PC P-18:0_18:1

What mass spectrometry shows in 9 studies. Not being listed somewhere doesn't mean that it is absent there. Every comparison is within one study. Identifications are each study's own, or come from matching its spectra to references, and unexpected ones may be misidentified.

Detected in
• dedifferentiated liposarcoma cells (Homo sapiens); 1 study
• CD4+ T cells (Homo sapiens); 1 study
• breast milk (Homo sapiens); 1 study
• blood serum (Homo sapiens); 1 study
• subcutaneous adipose tissue (Homo sapiens); 1 study
• visceral adipose tissue (Homo sapiens); 1 study
• U2OS cells (Homo sapiens); 1 study
• blood plasma (Homo sapiens); 1 study
• ear skin (Mus musculus); 1 study
• blood plasma (Mus musculus); 1 study

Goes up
• ear skin of mice at 10 weeks of age; Spade vs wild type at 10 weeks: 1.7× (n=3)

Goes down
• breast milk of lactating women; 3 months after delivery vs at delivery: 3.1× (n=44)